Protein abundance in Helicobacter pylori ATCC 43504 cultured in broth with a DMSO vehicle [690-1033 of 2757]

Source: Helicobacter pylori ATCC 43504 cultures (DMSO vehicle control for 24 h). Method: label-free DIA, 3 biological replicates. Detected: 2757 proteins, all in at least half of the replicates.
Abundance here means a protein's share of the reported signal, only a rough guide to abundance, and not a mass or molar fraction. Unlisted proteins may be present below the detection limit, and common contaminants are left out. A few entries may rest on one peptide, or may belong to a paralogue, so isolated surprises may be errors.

rank	symbol	protein id	name	share (ppm)	found in
690	F7190_04840	A0A6I4BW12	Aldo/keto reductase	190	3/3
691	ECC34_05370	A0A438S050	C4-type zinc ribbon domain-containing protein	190	3/3
692	hp1117	A5JGJ3	beta-lactamase	190	3/3
693	glnH	A0AAD1DCI9	ABC transporter glutamine-binding protein GlnHprecursor	190	3/3
694	ppiD	A0AAD1DCD3	Peptidyl-prolyl cis-trans isomerase D	190	3/3
695	atpG	B2UUP1	ATP synthase gamma chain	190	3/3
696	DDP37_01060	A0A496EYL7	Phospho-2-dehydro-3-deoxyheptonate aldolase	180	3/3
697	kdsB	A0AAD1DCQ1	3-deoxy-manno-octulosonate cytidylyltransferase	180	3/3
698	HPATCC43504_00453	A0AAD1DA99	Protein TonB	180	3/3
699	purA	A0AAD1DC63	Adenylosuccinate synthetase	180	3/3
700	cfa	A0A238GX51	Cyclopropane-fatty-acyl-phospholipid synthase	180	3/3
701	pheS	A0A293TEC9	Phenylalanine--tRNA ligase alpha subunit	180	3/3
702	EGW02_03540	A0A3N5CE08	DEAD/DEAH box helicase	180	3/3
703	fenF	A0AAD1DAT6	Malonyl CoA-acyl carrier protein transacylase	180	3/3
704	dorA	A0AAD1DF78	Dimethyl sulfoxide/trimethylamine N-oxidereductase	180	3/3
705	cadA	A0AAD1G440	Cadmium, zinc and cobalt-transporting ATPase	180	3/3
706	cagS	A0AAD1G3V8	CAG pathogenicity island protein 13	180	3/3
707	metN	A0AAD1DA02	Methionine import ATP-binding protein MetN	180	3/3
708	EC553_01400	A0A438Y745	Threonine synthase	180	3/3
709	HPATCC43504_01337	A0AAD1DCD7	3',5'-cyclic-nucleotide phosphodiesterase	180	3/3
710	czcB	A0AAD1DAT5	Cobalt-zinc-cadmium resistance protein CzcB	180	3/3
711	HPAKL86_00645	K7YZK7	Putative lipoprotein	180	3/3
712	prs	E8QFR6	Ribose-phosphate pyrophosphokinase	180	3/3
713	pgl	A0AAD1DCH5	6-phosphogluconolactonase	180	3/3
714	accD	A0A2A6U510	Acetyl-coenzyme A carboxylase carboxyl transferase subunit beta	180	3/3
715	EC578_00305	A0A438ZZK1	HlyC/CorC family transporter	180	3/3
716	EDB75_06930	A0A439C9W5	Cell division protein FtsH	180	3/3
717	flhF	A0AAD1G486	Flagellar biosynthesis protein FlhF	180	3/3
718	fabH	K2L2M2	Beta-ketoacyl-[acyl-carrier-protein] synthase III	180	3/3
719	ECC23_06845	A0A438R947	Lipoprotein	180	3/3
720	ftsY	A0AAW9KD41	Signal recognition particle-docking protein FtsY	180	3/3
721	ftsY	A0A2T6V9X9	Signal recognition particle receptor FtsY	180	3/3
722	HPATCC43504_00945	A0AAD1DEP2	Fibronectin type III domain protein	170	3/3
723	ACM37_02195	A0A0L0R1H0	Acriflavin resistance protein	170	3/3
724	abcA	O30550	Riboflavin synthase	170	3/3
725	gltX	A0A438UB01	Glutamate--tRNA ligase	170	3/3
726	nixA	Q48262	High-affinity nickel-transport protein NixA	170	3/3
727	EC518_07215	A0A438XN93	Uncharacterized protein	170	3/3
728	tolB	E8QH57	Translocation protein TolB	170	3/3
729	BB437_03980	A0A2A6U7P8	Plasmid stabilization protein	170	3/3
730	fabZ	A0AAD1DCP2	3-hydroxyacyl-[acyl-carrier-protein] dehydratase FabZ	170	3/3
731	HPATCC43504_00639	A0AAD1G3T7	Helicobacter outer membrane protein	170	3/3
732	pseB	A0A438NWQ6	UDP-N-acetylglucosamine 4,6-dehydratase	170	3/3
733	KHP_0037	A0AAI7ZUT8	Response regulator	170	3/3
734	exbD	Q9ZJP5	Biopolymer transport protein ExbD	170	3/3
735	parA	A0A060CUB2	Chromosome partitioning protein	170	3/3
736	tkt	A0AAD1DC19	Transketolase	170	3/3
737	ispG	K2K7R7	4-hydroxy-3-methylbut-2-en-1-yl diphosphate synthase (flavodoxin)	170	3/3
738	gpmI	A0AAD1G3S3	2,3-bisphosphoglycerate-independent phosphoglycerate mutase	170	3/3
739	ddl	A0AAD1DBH7	D-alanine--D-alanine ligase	170	3/3
740	BB425_03180	A0A2A6TAD1	Menaquinone biosynthesis decarboxylase	170	3/3
741	infC	A0AAD1DAQ1	Translation initiation factor IF-3	170	3/3
742	EDB75_05575	A0A439CAK1	Homoserine dehydrogenase	170	3/3
743	C2R55_06750	A0A363N785	Aminotransferase	170	3/3
744	amiF	A0A5M8VDA3	Formamidase	170	3/3
745	hcpE	A0A448UND7	Beta-lactamase	170	3/3
746	HPYLPMSS1_00843	A0AAN1AWV9	Uncharacterized protein	170	2/3
747	fliL	A0A0B2EYL9	Flagellar protein FliL	170	3/3
748	N203_05665	T0DUY8	Protein-export membrane protein SecG	170	3/3
749	gpsA	A0A0L0QYR3	Glycerol-3-phosphate dehydrogenase	170	3/3
750	hcpE	A5JG90	Beta-lactamase	160	3/3
751	DD751_03835	A0A024C7B8	Uncharacterized protein	160	3/3
752	HPPC_00100	E1Q3I5	Carboxynorspermidine decarboxylase	160	2/3
753	ispH	A0A5M8VYG3	4-hydroxy-3-methylbut-2-enyl diphosphate reductase	160	3/3
754	rplC	P56031	Large ribosomal subunit protein uL3	160	3/3
755	HPATCC43504_00717	A0AAD1G3N9	VirB8 protein	160	3/3
756	lutA	A0A2R4LDJ8	(Fe-S)-binding protein	160	3/3
757	bamD	O25930	Outer membrane protein assembly factor BamD	160	3/3
758	rimO	A0A1Q9J9R0	Ribosomal protein uS12 methylthiotransferase RimO	160	3/3
759	dnaE	A0A7G1HNC4	DNA-directed DNA polymerase	160	3/3
760	HPATCC43504_00800	A0AAD1DAM2	Outer membrane efflux protein	160	3/3
761	HPSA50_0223	T2SC37	Outer membrane efflux family protein	160	3/3
762	tyrS	A0AAD1G437	Tyrosine--tRNA ligase	160	3/3
763	HPAG1_0126	Q1CV29	Outer membrane protein HorB	160	3/3
764	panD	B2UW36	Aspartate 1-decarboxylase	160	3/3
765	N411_02770	T5CK97	Membrane protein required for colicin V production	160	3/3
766	HPATCC43504_01299	A0AAD1G4E0	Tellurite resistance protein TerB	160	3/3
767	ffh	A0AAD1DBF8	Signal recognition particle protein	160	3/3
768	HPATCC43504_00530	A0AAD1DA93	NADH-ubiquinone oxidoreductase subunit F	160	3/3
769	yaeT	I9UP23	Outer membrane protein assembly factor BamA	160	3/3
770	map	A0A0B2E3R9	Methionine aminopeptidase	160	3/3
771	carA	A0AAD1DB10	Carbamoyl phosphate synthase small chain	160	3/3
772	dnaX	A0AAD1DBW2	DNA polymerase III subunit gamma/tau	160	3/3
773	algA	A0AAD1G3B7	mannose-1-phosphate guanylyltransferase	150	3/3
774	glcD1	D7FDJ3	FAD linked oxidase-like	150	3/3
775	C2R66_04640	A0A2T6TKQ5	MBL fold hydrolase	150	3/3
776	secA	A0A439C2U4	Protein translocase subunit SecA	150	3/3
777	EC590_01250	A0A439ANM7	PDZ domain-containing protein	150	3/3
778	HP_1484	O26018	Protoporphyrinogen IX oxidase	150	3/3
779	OUI_0425	K2JXJ9	Putative curved-DNA binding protein	150	3/3
780	dapE	A0AAD1DAZ4	Succinyl-diaminopimelate desuccinylase	150	3/3
781	AA973_01370	A0A1A9H9R8	Guanosine polyphosphate pyrophosphohydrolase	150	3/3
782	bdlA	A0A402DXY4	Biofilm dispersion protein BdlA	150	3/3
783	mqnE_1	A0AAD1G3H0	Aminodeoxyfutalosine synthase	150	3/3
784	selA	A0AAD1DAF4	L-seryl-tRNA(Sec) selenium transferase	150	3/3
785	HPATCC43504_00050	A0AAD1D9J8	C-N hydrolase family amidase	150	3/3
786	infB	A0AAD1DDC8	Translation initiation factor IF-2	150	3/3
787	HPATCC43504_00691	A0AAD1DBF6	Transporter	150	3/3
788	HPATCC43504_01435	A0AAD1G4C1	2-oxoglutaramate amidase	150	3/3
789	csrA	A0A0L0PDZ8	Translational regulator CsrA	150	3/3
790	rocF	A3R4E2	Arginase	150	3/3
791	hspR	A0A024C5W0	Heat shock protein HspR	150	3/3
792	ECC23_02170	A0A438RDW9	DEAD/DEAH box helicase	150	3/3
793	HPSH169_00460	A0A0E0W952	2-hydroxyacid dehydrogenase	150	3/3
794	L930_05580	T2T1F3	Chemotaxis protein CheY	150	3/3
795	tkt	A0A5M8WFI0	Transketolase	150	3/3
796	HPSA_03745	E8QRX9	Aconitate hydratase B	150	3/3
797	BB436_03250	A0A2A6SDN2	Translocation protein TolB	150	3/3
798	cdsA	O25004	Phosphatidate cytidylyltransferase	150	3/3
799	NY40_1556	A0A060Q235	Putative alkylphosphonate uptake protein inphosphonate metabolism	150	3/3
800	fmt	A0AAD1G3K1	Methionyl-tRNA formyltransferase	150	3/3
801	HPAKL86_01575	K7Y1A5	Methyl-accepting chemotaxis transducer (TlpC)	150	3/3
802	HPATCC43504_00935	A0AAD1DAV1	Soluble hydrogenase 42 kDa subunit	150	3/3
803	frr	Q9ZJX1	Ribosome-recycling factor	150	3/3
804	tyrS	A0A439AK69	Tyrosine--tRNA ligase	150	2/3
805	N407_03215	T5DB69	type I site-specific deoxyribonuclease	150	3/3
806	gatA	E1Q2G9	Glutamyl-tRNA(Gln) amidotransferase subunit A	150	2/3
807	D8X81_05610	A0AAP9ADP9	SDR family oxidoreductase	150	3/3
808	BCM300_00534	A0A238GUF8	Glutamine synthetase	140	3/3
809	BZK24_01710	A0A1V3BLJ3	Outer membrane protein	140	3/3
810	HPHPP2_1008	J0EMY4	Outer membrane protein family protein	140	3/3
811	tenA	A0AAD1DB51	Aminopyrimidine aminohydrolase	140	3/3
812	thrC	A0AAD1G3F0	Threonine synthase	140	3/3
813	A5JEE6	A5JEE6	Outer membrane protein	140	3/3
814	N411_04715	T5CRW6	Geranyltranstransferase	140	3/3
815	BB436_01545	A0A2A6SEN8	Metallophosphoesterase	140	3/3
816	HPSNT_00805	G2MDP5	Uncharacterized protein	140	3/3
817	EDC85_04190	A0A439BP24	M48 family peptidase	140	3/3
818	mleN	A0AAD1DCC5	Malate-2H(+)/Na(+)-lactate antiporter	140	3/3
819	GZ76_03035	A0A083YFD9	Tat pathway signal sequence domain protein	140	3/3
820	glmM	A0A7K1MT55	Phosphoglucosamine mutase	140	3/3
821	cag17	A0A2Z5W575	Cag pathogenicity island protein 17	140	3/3
822	EC518_16415	A0A438VD15	Outer membrane beta-barrel protein	140	3/3
823	nspC	A0AAD1D9R6	Carboxynorspermidine/ carboxyspermidinedecarboxylase	140	3/3
824	HPATCC43504_00700	A0AAD1G3Q7	FAD-linked oxidoreductase	140	3/3
825	asd	I9QEZ8	Aspartate-semialdehyde dehydrogenase	140	3/3
826	AM496_01960	A0A024CAL2	Fe/S biogenesis protein NfuA	140	3/3
827	F7219_00065	A0A6I4BYK5	Outer membrane protein	140	3/3
828	dnaG	A0AAD1G359	DNA primase	140	3/3
829	spo0C	A0AAD1DE70	Chromosome-partitioning protein Spo0J	140	3/3
830	HPATCC43504_00553	A0AAD1G3M3	Helicobacter outer membrane protein	140	3/3
831	HPSH169_06005	A0A0E0WDN0	Haloacid dehalogenase/epoxide hydrolase family protein	140	3/3
832	HPATCC43504_00956	A0AAD1G3L5	N-carbamoyl-D-amino acid hydrolase	140	3/3
833	guaA	A0AAD1G4B1	GMP synthase [glutamine-hydrolyzing]	130	3/3
834	minE	B5ZAA0	Cell division topological specificity factor	130	3/3
835	moeA	A0AAD1D9Y0	Molybdopterin molybdenumtransferase	130	3/3
836	yohD_2	A0A024C7W2	DedA family protein	130	3/3
837	EC594_07120	A0A439B192	Agmatine deiminase	130	3/3
838	dapF	A0AAD1G3Q0	Diaminopimelate epimerase	130	3/3
839	ATCC43526_ICEHptfs3_31	A0A060D0F5	Lipoprotein	130	3/3
840	HPAG1_0364	Q1CUE1	Outer membrane protein HofB	130	3/3
841	rplV	I9UJE0	50S ribosomal protein L22	130	3/3
842	BZK18_05090	A0A0L0PFD0	Uncharacterized protein	130	3/3
843	cagM	R9W1F6	CagM	130	3/3
844	BB437_07445	A0A2A6U5H6	Hydrogenase accessory protein HypB	130	3/3
845	AA977_07095	A0A1A9HGJ1	Membrane protein	130	3/3
846	L930_07595	T2T2H5	Carboxynorspermidine decarboxylase	130	3/3
847	BGL75_05605	A0A293RXL1	Aldo/keto reductase	130	3/3
848	HPHPP11B_0437	J0S317	NodB homology domain-containing protein	130	3/3
849	radA	P56148	DNA repair protein RadA	130	3/3
850	hypA	P0A0U4	Hydrogenase/urease maturation factor HypA	130	3/3
851	C2R88_02170	A0A2T6SMD8	Molybdopterin adenylyltransferase	130	3/3
852	B0X52_06805	A0A2A6U0G9	Delta-aminolevulinic acid dehydratase	130	3/3
853	cheV	Q9R9C6	Chemotaxis protein CheV	130	3/3
854	BIZ48_07090	A0A1Q9JC01	beta-lactamase	130	3/3
855	L934_05310	T2SEN7	Pseudouridine synthase	130	3/3
856	prmA	A0A2T6V1V5	Ribosomal protein L11 methyltransferase	130	3/3
857	N203_03640	T0F5S8	Bacterial type II secretion system protein E domain-containing protein	130	3/3
858	HPATCC43504_00928	A0AAD1G419	Uncharacterized protein	130	3/3
859	bioF	A0AAD1DBS8	8-amino-7-oxononanoate synthase	130	3/3
860	gpmI	T5CJ40	2,3-bisphosphoglycerate-independent phosphoglycerate mutase	130	3/3
861	cysS	A0AAD1G403	Cysteine--tRNA ligase	130	3/3
862	DD741_01735	A0A496GVG8	Polyprenyl synthetase	130	3/3
863	dxr	A0AAD1DA82	1-deoxy-D-xylulose 5-phosphate reductoisomerase	130	3/3
864	OUM_0888	K2KTS3	Aminotransferase class-V family protein	130	3/3
865	cag3	A0A2T6SPS5	Type IV secretion system apparatus protein Cag3	130	3/3
866	HPATCC43504_01073	A0AAD1DD25	DUF342 domain-containing protein	130	3/3
867	EDB75_08345	A0A439C954	tRNA threonylcarbamoyladenosine biosynthesis protein TsaB	130	3/3
868	HP_1446	P64101	Putative biopolymer transport protein ExbD-like 2	130	3/3
869	murC	A0AAD1G3Y6	UDP-N-acetylmuramate--L-alanine ligase	130	3/3
870	D8X81_03255	A0AAP9ADR2	Efflux RND transporter permease subunit	130	3/3
871	rluB	D7FBS3	Pseudouridine synthase	130	3/3
872	L933_07615	T2SWX5	Periplasmic protein	120	3/3
873	homB	A9XT99	Putative outer membrane protein	120	3/3
874	ligA	A0AAD1DBT6	DNA ligase	120	3/3
875	N203_06455	T0DTZ4	Aminotransferase	120	3/3
876	EC574_04490	A0A438ZIH1	D-lactate dehydrogenase (cytochrome)	120	3/3
877	ECC19_04140	A0A438QJ50	ATP-binding protein	120	3/3
878	hypE	A0AAD1DAP7	Hydrogenase isoenzymes formation protein HypE	120	3/3
879	EGW01_01030	A0A2A6V779	Type IV secretion system apparatus protein CagT	120	3/3
880	HPATCC43504_00706	A0AAD1DBG1	Type IV secretion system chaperone CagF	120	3/3
881	lex1	A0AAD1DB81	Lipooligosaccharide biosynthesis protein lex-1	120	3/3
882	HPG27_741	B5Z7E7	Outer-membrane lipoprotein carrier protein	120	3/3
883	yhbU	A0AAD1DAS9	Protease YhbU	120	3/3
884	HPSA50_0478	T2SBR7	Phosphoribosylglycinamide synthetase, N domain protein	120	3/3
885	pyrF	K2KBP5	Orotidine 5'-phosphate decarboxylase	120	3/3
886	N871_01290	V6L9F3	Outer-membrane lipoprotein carrier protein	120	3/3
887	C2R50_07035	A0A2T6VB31	CAAX protease	120	3/3
888	speA	K2JBV0	Arginine decarboxylase	120	3/3
889	AA973_00215	A0A1A9H7H4	mannose-1-phosphate guanylyltransferase	120	3/3
890	gdhA	A0AAD1G456	Glutamate dehydrogenase	120	3/3
891	OUK_1462	K2JYS2	Multidrug export protein MepA	120	3/3
892	ECC12_06865	A0A438PQ42	NAD(P)/FAD-dependent oxidoreductase	120	3/3
893	kbaY	A0A083YDP2	Tagatose-bisphosphate aldolase	120	3/3
894	HP_0888	O05732	Probable iron chelatin transport ATP-binding protein HP_0888	120	3/3
895	BGL64_05425	A0A293T2M2	Outer inflammatory protein OipA	120	3/3
896	hldE	I9X554	Bifunctional protein HldE	120	3/3
897	C2R76_01880	A0A2T6UWM7	FAD-binding oxidoreductase	120	3/3
898	HPHPP2_0473	J0ELK6	ATPase AAA-type core domain-containing protein	120	3/3
899	HPATCC43504_00834	A0AAD1G3Z0	Helicobacter outer membrane protein	120	3/3
900	OUC_0350	K2K2U8	Beta-lactamase	120	3/3
901	OUE_0202	K2KZR8	Pyridoxal-phosphate dependent enzyme family protein	120	3/3
902	EPC84_06075	A0A5M8VC09	Sodium:calcium antiporter	120	3/3
903	icd	A0A6I4D0U6	Isocitrate dehydrogenase (NADP(+))	120	3/3
904	spoIIIE	A0AAD1G4F9	DNA translocase SpoIIIE	120	3/3
905	BZK22_04055	A0A1V3B8N0	Fibronectin type-III domain-containing protein	120	3/3
906	EPC71_03890	A0A5M8VVP1	YchF/TatD family DNA exonuclease	120	3/3
907	RGC63_08675	A0AAW9KE90	Amidohydrolase family protein	110	3/3
908	F7219_06815	A0A6I4C2N2	Sigma-54-dependent Fis family transcriptional regulator	110	3/3
909	AA977_03820	A0A1A9HCW7	Metallo-beta-lactamase	110	3/3
910	rplY	P56078	Large ribosomal subunit protein bL25	110	3/3
911	fcl	A0A1A9H713	GDP-L-fucose synthase	110	3/3
912	BW246_09205	A0A1W0VKS2	6,7-dimethyl-8-ribityllumazine synthase	110	3/3
913	HPATCC43504_00587	A0A0B2EID0	IceA2 protein	110	3/3
914	polA	A0AAD1DAI3	DNA polymerase I	110	3/3
915	pyrC_2	A0AAD1DDJ7	Dihydroorotase	110	3/3
916	ychF	T1U8V0	Ribosome-binding ATPase YchF	110	3/3
917	ycfF	A0A1A9H842	HIT-family protein	110	3/3
918	HPIN_07400	E8QE10	Outer membrane protein	110	2/3
919	HPATCC43504_00423	A0AAD1DA91	Uncharacterized protein	110	3/3
920	hefC	A0A238GUU9	Cytoplasmic pump proteins of the hefABC efflux system	110	3/3
921	HPATCC43504_01427	A0AAD1DCH4	R4 protein	110	3/3
922	aroB	A0AAD1DC56	3-dehydroquinate synthase	110	3/3
923	AA973_05445	A0A1A9H9D9	Hydrolase	110	3/3
924	HPATCC43504_01293	A0AAD1DBL6	Helicobacter outer membrane protein	110	3/3
925	HPSA20_1006	T1UA32	Lipopolysaccharide assembly protein A domain-containing protein	110	3/3
926	dnaJ	A0AAD1G363	Chaperone protein DnaJ	110	3/3
927	cdh	A0AAD1G468	CDP-diacylglycerol pyrophosphatase	110	3/3
928	hopA	A0AAE7P718	Hop family outer membrane protein HopA	110	3/3
929	pyrG	A0A0B2EQK9	CTP synthase	110	3/3
930	HPHPP11B_0182	I9YPX1	SH3 domain of the SH3b1 type family protein	110	3/3
931	HPATCC43504_00898	A0AAD1G410	Outer membrane protein	110	3/3
932	HP_1491	O26024	Putative phosphate permease HP_1491	110	3/3
933	HPATCC43504_00068	A0AAD1DBB1	Outer membrane protein	110	3/3
934	nrdF	E1Q0F2	Ribonucleoside-diphosphate reductase subunit beta	110	3/3
935	B0X28_05295	A0A024C9N9	Copper resistance protein	110	3/3
936	HPATCC43504_00911	A0AAD1G3K5	Helicobacter outer membrane protein	110	3/3
937	dapL	A0AAD1G3S9	LL-diaminopimelate aminotransferase	110	3/3
938	fliN_2	A0AAD1DBC6	Flagellar motor switch protein FliN	100	3/3
939	ruvB	A0A293TZ13	Holliday junction branch migration complex subunit RuvB	100	3/3
940	RGC48_04790	A0AAW8XCY5	NADH-quinone oxidoreductase subunit G	100	3/3
941	glcD	A0A5M8W7P7	Glycolate oxidase subunit GlcD	100	3/3
942	N202_01050	U4R9W3	Outer membrane protein	100	3/3
943	EC518_11275	A0A438WIP8	DNA topoisomerase I	100	3/3
944	HPHPH3_0953	J0D3W8	ThiF family protein	100	3/3
945	pyrB	A0AAD1DCF6	Aspartate carbamoyltransferase	100	3/3
946	thyX	A0AAD1DFK1	Flavin-dependent thymidylate synthase	100	3/3
947	prmA	I9TNL9	Ribosomal protein L11 methyltransferase	100	3/3
948	KHP_0824	A0AAI7ZW94	Neuraminyllactose-binding hemagglutinin	100	3/3
949	dxs	A0AAD1DFD6	1-deoxy-D-xylulose-5-phosphate synthase	100	3/3
950	HELPY_0488	C7BZ25	50S ribosomal protein L22	100	3/3
951	motA	P65410	Motility protein A	100	3/3
952	BGL68_07840	A0A293TBY8	SpoIIIJ-associated protein	100	3/3
953	relA	A0AAD1DC38	Bifunctional (P)ppGpp synthase/hydrolase RelA	100	3/3
954	menG	V5NRT3	Demethylmenaquinone methyltransferase	100	3/3
955	BB413_01145	A0A2A6XHG7	Lipoprotein	100	3/3
956	pz8b	J0JD77	PZ8b	100	3/3
957	C2R50_03245	A0A2T6VEI9	DUF1049 domain-containing protein	100	3/3
958	AA977_02315	A0A1A9HBI7	Neuraminyllactose-binding hemagglutinin	100	3/3
959	ribC	A0A238GXP2	Riboflavin synthase	100	3/3
960	NY40_1178	A0A060PU38	Cag island protein	100	3/3
961	L931_04090	T2SST3	Flagellar M-ring protein	99	3/3
962	N409_00260	T5DGZ5	Succinyl-diaminopimelate desuccinylase	99	2/3
963	nusA	E8QEB5	Transcription termination/antitermination protein NusA	99	3/3
964	B0X50_04335	A0A2A6WR63	Aminotransferase	99	3/3
965	C2R60_01835	A0A855W3B1	Flagellar motor protein	99	3/3
966	prtC	J0LG50	HlyD family type I secretion membrane fusion protein	98	3/3
967	rbtD	A0AAD1DC87	Ribitol 2-dehydrogenase	98	3/3
968	pcm	I9S4D6	Protein-L-isoaspartate O-methyltransferase	98	3/3
969	NY40_0917	A0A060Q160	Membrane protein	98	3/3
970	HPATCC43504_00960	A0AAD1DEQ8	Lipoprotein	98	3/3
971	secY	A0A438PT00	Protein translocase subunit SecY	97	3/3
972	queF	A0AAD1DCP7	NADPH-dependent 7-cyano-7-deazaguanine reductase	97	3/3
973	EPC76_07215	A0A5B9JCG7	RNA polymerase sigma factor FliA	97	3/3
974	fepC	Q9ZHT6	FepC	97	3/3
975	HPHPP2_0553	I9W1I9	Uncharacterized protein	96	3/3
976	AA973_04275	A0A1A9H8Q3	Amino acid ABC transporter substrate-binding protein	96	3/3
977	HPB8_524	D7FD24	CAAX protease	96	3/3
978	HPHPH6_1762	I9UPR0	Putative helicase/DNA methylase domain protein	96	3/3
979	cagN	A0A2L0VZL0	Cytotoxin-associated protein N	95	3/3
980	ubiX	T0F4G4	Flavin prenyltransferase UbiX	95	3/3
981	BIZ48_07645	A0A0L6D8L5	Uncharacterized protein	95	3/3
982	nhaA	I9X791	Na(+)/H(+) antiporter NhaA	95	3/3
983	rocF	A0A855VZ39	Arginase	95	3/3
984	HPATCC43504_00673	A0AAD1G3T0	Tetratricopeptide repeat protein	94	3/3
985	B0X60_03055	A0A4Y4VTL7	DUF3972 domain-containing protein	94	3/3
986	HPATCC43504_00750	A0AAD1DEB4	TrmH family tRNA/rRNAmethyltransferase	94	3/3
987	ECC34_03460	A0A438S2Q0	M23 family metallopeptidase	94	3/3
988	RGC48_06465	A0AAW8X9D6	Transcription antitermination factor NusB	94	3/3
989	addA	A0AAD1G2W0	DNA 3'-5' helicase	94	3/3
990	gmk	A0A448UHV2	Guanylate kinase	93	3/3
991	HPATCC43504_00135	A0AAD1DDB9	Helicobacter outer membrane protein	93	3/3
992	U064_0597	V5NLN6	Outer membrane protein HopG	93	3/3
993	hldD	A0AAD1DC33	ADP-L-glycero-D-manno-heptose-6-epimerase	92	3/3
994	N199_02075	A0AAV3JN35	DUF5644 domain-containing protein	92	3/3
995	rsmG	A0A0K9N2G2	Ribosomal RNA small subunit methyltransferase G	92	3/3
996	N871_02010	V6L9E1	Type I restriction enzyme endonuclease subunit	92	3/3
997	HPATCC43504_01262	A0AAD1DCA6	Glycosyl transferase family 8	92	3/3
998	EC600_01060	A0A439C7Q9	Sialidase	91	3/3
999	OUO_0976	K2L5J4	Methyltransferase	91	3/3
1000	F7204_04840	A0AAW9WST3	M3 family oligoendopeptidase	90	3/3
1001	B0X28_04960	A0A0B2EEV4	NCS2 family permease	90	3/3
1002	HPSA20_0190	T1UAI3	Peptidase U32 family protein	90	3/3
1003	HPB8_1336	D7FFD6	SabA N-terminal extracellular adhesion domain-containing protein	90	2/3
1004	OUS_1483	K2KDE7	Outer membrane protein family protein	90	2/3
1005	cmoB	A0AAD1DB68	tRNA (Mo5U34)-methyltransferase	89	3/3
1006	mtnN	A0AAD1DDK8	adenosylhomocysteine nucleosidase	89	3/3
1007	HPATCC43504_01348	A0AAD1G4E6	Septum formation inhibitor	89	3/3
1008	OUQ_1200	K2LG43	Putative zinc ribbon domain protein	89	2/3
1009	rimP	A0A438QII7	Ribosome maturation factor RimP	88	3/3
1010	HPATCC43504_00722	A0A0M9W8X4	CagZ	88	3/3
1011	cysK	J0IZC1	Cysteine synthase	87	3/3
1012	nuoK	B2UV34	NADH-quinone oxidoreductase subunit K	87	3/3
1013	sppA	A0A496H0N3	Signal peptide peptidase SppA	87	3/3
1014	BB432_02845	A0AAX0RIW4	Glutamate--tRNA ligase	87	3/3
1015	OUM_0738	K2KTC0	Periplasmic protein	86	3/3
1016	EPC84_00470	A0A5M8VED2	Probable transcriptional regulatory protein EPC84_00470	86	3/3
1017	rppH	J0JUZ7	RNA pyrophosphohydrolase	86	3/3
1018	glmS	A0A438ZI14	Glutamine--fructose-6-phosphate aminotransferase [isomerizing]	86	3/3
1019	HPATCC43504_00711	A0AAD1DAP3	Sodium:calcium antiporter	86	3/3
1020	HPATCC43504_00299	A0AAD1DAV8	PGL/p-HBAD biosynthesisglycosyltransferase/MT3031	85	3/3
1021	aguA	A0AAD1DAR2	Agmatine deiminase	85	3/3
1022	ccoG	A0AAX1ZUA6	Cytochrome c oxidase accessory protein CcoG	85	3/3
1023	BB413_00740	A0A2A6XI21	X-Pro aminopeptidase	85	3/3
1024	ribH	A0AAD1DAF0	6,7-dimethyl-8-ribityllumazine synthase	85	3/3
1025	HPATCC43504_00924	A0AAD1G420	Helicobacter outer membrane protein	85	3/3
1026	HPATCC43504_01296	A0AAD1DBX6	Uncharacterized protein	85	3/3
1027	ECC19_03770	A0A438QK02	Neuraminyllactose-binding hemagglutinin	85	3/3
1028	glpC	A0AAD1DCV4	Glycolate oxidase iron-sulfur subunit	85	3/3
1029	cstA	A0AAD1G3J3	Carbon starvation protein A	84	3/3
1030	lysA	K2LLF4	Diaminopimelate decarboxylase	84	3/3
1031	EC543_06160	A0A438WL11	DUF3971 domain-containing protein	84	3/3
1032	hepA	A0AAD1DAC9	Heterocyst differentiation ATP-binding proteinHepA	84	3/3
1033	D8X81_04605	A0AAP9AE80	NYN domain-containing protein	84	2/3